Rattus norvegicus Selenbp1 Methanethiol oxidase [Q8VIF7]

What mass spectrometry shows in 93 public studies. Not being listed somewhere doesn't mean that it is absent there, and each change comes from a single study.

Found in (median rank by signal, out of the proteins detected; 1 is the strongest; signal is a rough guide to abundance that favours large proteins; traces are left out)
- lung  rank 48 of 5100 (3 studies, 46 to 67)
- bronchoalveolar lavage fluid  rank 17 of 470 (1 study)
- colon  rank 44 of 1800 (1 study)
- liver  rank 100 of 3000 (14 studies, middle half 81 to 130)
- kidney  rank 170 of 4000 (6 studies, 96 to 190)
- heart left ventricle  rank 220 of 3300 (5 studies, 210 to 350)
- ovary  rank 250 of 2400 (1 study)
- heart ventricle  rank 250 of 2100 (1 study)
- intestinal fluid  rank 120 of 480 (1 study)
- neurointermediate lobe of pituitary  rank 480 of 7400 (2 studies, 440 to 510)
- heart  rank 280 of 2100 (14 studies, middle half 240 to 330)
- gastrocnemius muscle  rank 130 of 400 (1 study)
- kidney tubules  rank 500 of 5900 (1 study)
- astrocytes  rank 420 of 3700 (1 study)
- muscle  rank 270 of 1400 (1 study)
- skeletal muscle  rank 380 of 2600 (2 studies, 280 to 480)
- primary hepatocytes  rank 350 of 2200 (1 study)
- spleen  rank 460 of 2600 (1 study)
- C6 cells  rank 330 of 1300 (1 study)
- right ventricle  rank 340 of 1000 (1 study)
- trigeminal ganglion  rank 750 of 4800 (1 study)
- cochlea  rank 490 of 2000 (1 study)
- glomerulus  rank 850 of 6200 (1 study)
- testis  rank 600 of 3000 (4 studies, 470 to 700)
- tibialis anterior muscle  rank 280 of 640 (1 study)
- cerebrospinal fluid  rank 380 of 990 (1 study)
- liver microtissues  rank 380 of 880 (1 study)
- saliva  rank 240 of 360 (1 study)
- cardiomyocyte-neuron co-culture  rank 640 of 2500 (1 study)
- urine  rank 590 of 1900 (1 study)
- submandibular gland  rank 960 of 4700 (1 study)
- blood  rank 530 of 1400 (1 study)
- plantaris muscle  rank 560 of 1100 (1 study)
- frontal cortex  rank 1400 of 5800 (2 studies, 1000 to 1800)
- prostate  rank 1200 of 3900 (1 study)
- medial amygdala  rank 1300 of 4500 (1 study)
- heart primordium  rank 1700 of 7200 (1 study)
- lateral septum  rank 1200 of 3800 (1 study)
- nucleus accumbens  rank 1600 of 5900 (2 studies, 990 to 2300)
- medial prefrontal cortex  rank 1500 of 4500 (1 study)
- primitive heart tube  rank 1900 of 7100 (1 study)
- visual cortex  rank 1000 of 1900 (1 study)
- cardiac fibroblasts  rank 1300 of 2800 (1 study)
- brain  rank 1400 of 3100 (8 studies, middle half 1200 to 1700)
- cardiomyocytes  rank 1400 of 3000 (3 studies, 890 to 2500)
- hippocampus  rank 1800 of 4600 (8 studies, middle half 1600 to 2400)
- spinal cord  rank 2400 of 5500 (4 studies, 1300 to 3400)
- neocortex  rank 1900 of 3300 (1 study)
- thymus  rank 2300 of 3800 (1 study)
- atrial cardiomyocytes  rank 2500 of 4400 (1 study)
- cerebellum molecular layer  rank 3600 of 5100 (1 study)

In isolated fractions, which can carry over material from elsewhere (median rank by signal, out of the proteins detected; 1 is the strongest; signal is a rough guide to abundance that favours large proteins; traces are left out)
- outer renal cortex, depleted of abundant proteins  rank 43 of 1500 (1 study)
- juxtamedullary renal cortex, depleted of abundant proteins  rank 49 of 1500 (1 study)
- primary hepatocytes, culture medium  rank 140 of 720 (1 study)
- liver, microsomes  rank 620 of 5400 (1 study)

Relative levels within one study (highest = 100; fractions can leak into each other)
- liver 100, lung 93, kidney 52, heart 42, down to brain 3
- lung 100, kidney 63, skeletal muscle 33, testis 10
- liver 100, kidney 54, testis 11, brain 6
- microvascular fragment spheroids 100, angiotumoroids 67, tumor cell spheroids 30

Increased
- angiotumoroid (tumor cells plus microvascular fragments) vs tumor cell spheroid [angiotumoroids of primary rat breast tumor cells co-cultured with adipose-derived microvascular fragments in low-attachment culture vs spheroids of primary rat breast tumor cells grown in low-attachment culture]: 2× (n=4)

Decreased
- bile acid diet (1% w/w, 10 days) vs control diet [colonic epithelial cells isolated from male Wistar Munich rats]: 1.5× (n=5)
- myocardial infarction vs sham operation, 15 days after operation [heart tissue of rats]: 1.7× (n=3)
- pork protein diet vs casein diet [liver of male Sprague-Dawley rats]: 1.7× (n=10)
- 3D spheroid culture vs 2D monolayer culture [primary cells from DMBA-induced mammary tumours of female Wistar rats, expanded in culture]: 1.6× (n=5)

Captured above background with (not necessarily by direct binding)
- biotinylated (+H2O2) vs non-activated (-H2O2) Cavβ2b-APEX2 pull-down [streptavidin pull-downs from adult rat cardiomyocytes expressing Cavβ2b-V5-APEX2, treated with biotin-phenol]: quantified only in with H2O2 (n=3)

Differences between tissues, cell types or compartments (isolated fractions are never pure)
- brain vs liver [Rattus norvegicus]: 15× lower (n=3)
- defect callus with scaffold vs contralateral bone, diabetic rats, 21 days [femoral bone tissue of rats]: 1.5× lower (n=4)
- kidney vs liver [Rattus norvegicus]: 1.9× lower (n=3)
- tubules vs glomeruli, after ex vivo perifusion [Rattus norvegicus]: 2.2× higher (n=3)
- liver vs brain [Rattus norvegicus]: 37× higher (n=8, technical repeats)
- skeletal muscle vs liver, both fresh frozen [Rattus norvegicus]: 2.6× lower (n=4)
- skeletal muscle vs heart [Rattus norvegicus]: 2.4× lower (n=8, technical repeats)
- leg muscle vs kidney [Rattus norvegicus]: 1.7× lower (n=4)
- testis vs liver, both fresh frozen [Rattus norvegicus]: 5.4× lower (n=4)
- testis vs kidney [Rattus norvegicus]: 6× lower (n=4)
- testis vs liver [Rattus norvegicus]: 8.2× lower (n=3)